# Rnf123, E3 ubiquitin-protein ligase RNF123 in Mus musculus [Q5XPI3]

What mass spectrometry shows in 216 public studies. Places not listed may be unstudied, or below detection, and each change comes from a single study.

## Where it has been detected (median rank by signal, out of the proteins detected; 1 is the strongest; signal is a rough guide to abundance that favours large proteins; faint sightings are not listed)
- reticulocytes [rank 120 of 2000 (1 study)]
- Hoxb8-derived macrophages [rank 370 of 4300 (1 study)]
- late 1-cell embryo [rank 470 of 5200 (2 studies, 410 to 520)]
- MII oocytes [rank 480 of 5200 (2 studies, 430 to 520)]
- late 2-cell embryo [rank 800 of 5200 (2 studies, 780 to 810)]
- heart left ventricle [rank 1100 of 5000 (3 studies, 1000 to 2500)]
- muscle [rank 990 of 3500 (1 study)]
- quadriceps muscle [rank 1100 of 3100 (3 studies, 1100 to 1600)]
- rectus femoris muscle [rank 1100 of 2700 (1 study)]
- gastrocnemius muscle [rank 1300 of 3800 (4 studies, 960 to 1500)]
- thalamus [rank 2100 of 8800 (1 study)]
- triceps brachii muscle [rank 1000 of 2000 (1 study)]
- midbrain [rank 1700 of 5100 (1 study)]
- oocytes [rank 1500 of 3700 (3 studies, 320 to 3300)]
- soleus muscle [rank 1700 of 4800 (5 studies, 1400 to 2100)]
- striatum [rank 2100 of 6500 (5 studies, 1700 to 3500)]
- skeletal muscle [rank 1500 of 3300 (13 studies, middle half 1200 to 1800)]
- tibialis anterior muscle [rank 1400 of 2500 (2 studies, 1200 to 1500)]
- bone marrow [rank 2200 of 6200 (3 studies, 1300 to 2600)]
- right atrium [rank 2100 of 5500 (2 studies, 1900 to 2300)]
- diaphragm [rank 2200 of 6100 (1 study)]
- left atrium [rank 2100 of 5300 (2 studies, 1900 to 2300)]
- muscle-tendon junction [rank 1700 of 3400 (1 study)]
- spleen [rank 2600 of 7800 (8 studies, middle half 2000 to 3200)]
- bone marrow monocytes [rank 2000 of 4100 (1 study)]
- right ventricle [rank 2200 of 4900 (3 studies, 2000 to 3000)]
- nucleus accumbens [rank 2300 of 5400 (1 study)]
- lens fiber cells [rank 1500 of 2300 (1 study)]
- heart [rank 2300 of 4800 (16 studies, middle half 1500 to 2500)]
- left ventricle [rank 2400 of 4900 (4 studies, 1900 to 3000)]
- cortical astrocytes [rank 2800 of 6500 (1 study)]
- prefrontal cortex [rank 2800 of 6300 (2 studies, 2700 to 2800)]
- brown adipose tissue [rank 2500 of 5000 (8 studies, middle half 1500 to 3200)]
- B16 cells [rank 2600 of 5600 (1 study)]
- testis [rank 2800 of 5500 (4 studies, 1600 to 3200)]
- hippocampus [rank 2800 of 5500 (14 studies, middle half 2600 to 3700)]
- cardiomyocytes [rank 2900 of 5800 (2 studies, 2500 to 3400)]
- cortex [rank 2800 of 5400 (2 studies, 2300 to 3400)]
- round spermatids [rank 3000 of 6100 (2 studies)]
- femur [rank 3100 of 6200 (1 study)]
- retina [rank 3200 of 6700 (4 studies, 1800 to 5100)]
- podocytes [rank 3400 of 7400 (1 study)]
- preosteoclasts [rank 3000 of 5600 (1 study)]
- cerebral cortex [rank 3300 of 6900 (4 studies, 1800 to 4700)]
- primary neurons [rank 3900 of 9200 (1 study)]
- N9 microglia [rank 3300 of 6300 (1 study)]
- pelvis [rank 3200 of 6100 (1 study)]
- cortical neurons [rank 3700 of 7700 (2 studies, 2500 to 4800)]
- liver [rank 3400 of 6500 (27 studies, middle half 2400 to 3800)]
- intestinal epithelial cells [rank 3600 of 7300 (1 study)]
- Th17 cells [rank 3300 of 6000 (1 study)]
- brain [rank 3300 of 6000 (24 studies, middle half 2800 to 3700)]
- thoracic aorta [rank 3800 of 7900 (1 study)]
- activated CD4+ T cells [rank 2800 of 4400 (1 study)]
- forebrain [rank 3700 of 7600 (1 study)]
- NSC-34 cells [rank 3500 of 6300 (1 study)]
- CD8+ T cells [rank 3800 of 7700 (3 studies, 3200 to 5100)]
- Th2 cells [rank 3700 of 7200 (2 studies, 3600 to 3800)]
- pancreas [rank 3900 of 7900 (1 study)]
- glomeruli [rank 4400 of 9700 (1 study)]
- forearm bone [rank 3600 of 6400 (1 study)]
- cerebellum [rank 3800 of 6700 (4 studies, 1600 to 4100)]
- BV-2 cells [rank 4000 of 7100 (2 studies, 3700 to 4400)]
- kidney glomerulus [rank 4500 of 8800 (1 study)]
- embryo head [rank 4200 of 7400 (1 study)]
- adipose tissue [rank 4000 of 6500 (1 study)]
- lymph node T cells [rank 4100 of 7000 (1 study)]
- lung [rank 4300 of 7400 (8 studies, middle half 3600 to 4600)]
- MH22a cells [rank 3900 of 6300 (1 study)]
- kidney [rank 4200 of 7000 (8 studies, middle half 3400 to 4800)]
- sciatic nerve [rank 4200 of 7000 (3 studies, 3900 to 4600)]
- microglia [rank 3900 of 6000 (2 studies, 3300 to 4500)]
- lung fibroblasts [rank 4300 of 7100 (1 study)]
- B cells [rank 4400 of 7500 (1 study)]
- CD4+ T cells [rank 4200 of 6600 (2 studies, 3400 to 5000)]
- bone marrow-derived macrophages [rank 4600 of 8000 (2 studies, 4000 to 5100)]
- cancer-associated fibroblasts [rank 3800 of 5500 (1 study)]
- cytotoxic T cells [rank 4200 of 6800 (2 studies)]
- hypothalamus [rank 4200 of 6700 (4 studies, 3800 to 4500)]
- kidney tubules [rank 4300 of 6600 (1 study)]
- small intestine [rank 4400 of 6900 (1 study)]
- mini-oocytes [rank 4200 of 6000 (1 study)]
- subcutaneous adipose tissue [rank 5000 of 8700 (1 study)]
- B16-F10 cells [rank 4600 of 7400 (1 study)]
- RAW264.7 cells [rank 4300 of 6200 (1 study)]
- bone marrow inflammatory monocytes [rank 4400 of 6700 (1 study)]
- ML-1 cells [rank 4600 of 7000 (1 study)]
- thymus [rank 4900 of 8000 (1 study)]
- T cells [rank 4700 of 7400 (1 study)]
- visceral adipose tissue [rank 5200 of 8700 (1 study)]
- muscle stem cells [rank 4700 of 6900 (1 study)]
- stomach [rank 5100 of 8000 (2 studies, 5000 to 5100)]
- MIN6 cells [rank 5300 of 8300 (1 study)]
- spinal cord macrophages [rank 5500 of 8400 (1 study)]
- IMG microglial cells [rank 5700 of 8100 (1 study)]
- pancreatic islets [rank 5900 of 8500 (2 studies)]
- embryonic fibroblasts [rank 6200 of 9000 (1 study)]

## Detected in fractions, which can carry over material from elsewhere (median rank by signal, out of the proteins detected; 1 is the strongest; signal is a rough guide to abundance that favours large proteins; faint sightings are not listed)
- gastrocnemius muscle, soluble fraction [rank 220 of 4300 (1 study)]
- brain, extracellular vesicles [rank 1000 of 3700 (1 study)]
- heart left ventricle, soluble fraction [rank 1100 of 3800 (1 study)]
- cerebral cortex, synaptoneurosomes [rank 1800 of 8600 (1 study)]

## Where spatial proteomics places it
- cytoplasm [liver]

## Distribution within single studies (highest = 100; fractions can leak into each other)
- late 1-cell embryo 100, MII oocytes 86, late 2-cell embryo 56, 4-cell embryo 52, down to blastocyst 14
- bone marrow 100, spleen 84, skeletal muscle 69, brain 67, down to large intestine 27

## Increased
- B cells purified from lymph nodes of adult C57BL/6 mice; anti-CD40 + IL-4 (40 h) vs naive: 1.5-fold (n=3)
- B cells purified from lymph nodes of adult C57BL/6 mice; anti-IgM + IL-4 (40 h) vs naive: 1.9-fold (n=3)
- CD8+ T cells from wild-type mice; CD3/CD28 stimulation for 48 h vs not stimulated, Foxk1 knockout: 1.6-fold (n=4)
- neocortex lysate of CD-1 mice; E15.5 vs E14: 1.7-fold (n=3)
- sorted male germ cells from mouse testis; early pachytene vs zygotene spermatocytes: 3.9-fold (n=3)
- subcutaneous white adipose tissue of male C57BL/6J mice; cold (5 °C) vs thermoneutral (30 °C), 3 weeks: 1.6-fold (n=5)

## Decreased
- EpCAM+ colonic epithelial cells sorted from distal colon of C57BL/6 mice; CRM12 C. rodentium-attached cells (6 dpi) vs uninfected: 1.6-fold (n=3)
- gastrocnemius muscle of adult male mice; COX10 knockout vs wild type: 1.7-fold (n=3)
- heart tissue of mice; heterozygous Chchd10 mutant knock-in vs wild type: 1.3-fold (n=4)
- hearts of mice; AAV wild-type Rbm20 vs PBS, in wild-type mice: 1.3-fold (n=4)
- mouse oocytes and preimplantation embryos; late 2-cell embryo vs late 1-cell embryo: 1.8-fold (n=3)
- acutely isolated (CD11b MACS) microglia from mice; Cln3Δex7/8 homozygous vs control, at 3 months of age: 2.1-fold (n=5)
- right ventricle of mice; Pkp2 conditional knockout vs control: 1.4-fold (n=5)
- spleen of C57BL/6J mice; 4 weeks vs 1 week of age: 1.6-fold (n=10)
- testes of adult mice; Mov10l1 conditional knockout vs littermate control: 2.4-fold (n=5)

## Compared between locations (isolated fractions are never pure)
- Mus musculus; brain capillary fraction vs whole brain lysate: 37-fold higher (n=4)
- soleus muscle of mice, dissected into parts; tendon vs muscle-tendon junction: 3-fold lower (n=4)

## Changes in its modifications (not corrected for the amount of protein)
- S19 phosphorylation (Q5XPI3): cultured hippocampal neurons from mouse embryos (DIV21); high KCl (56 mM, 5 min) vs low KCl (5.6 mM, 5 min): 1.6-fold higher (n=4)
- S675 phosphorylation (Q5XPI3): cultured hippocampal neurons from mouse embryos (DIV21); high KCl (56 mM, 5 min) vs low KCl (5.6 mM, 5 min): 1.7-fold lower (n=4)
- S675 phosphorylation (Q5XPI3): liver of mice; long-acting glucagon analogue vs vehicle, chow diet: 1.8-fold lower (n=4)
- S709 phosphorylation (Q5XPI3): cortex of 4-6 week-old mice; TrkC D240A;D242A knock-in vs wild type: 1.3-fold lower (n=4)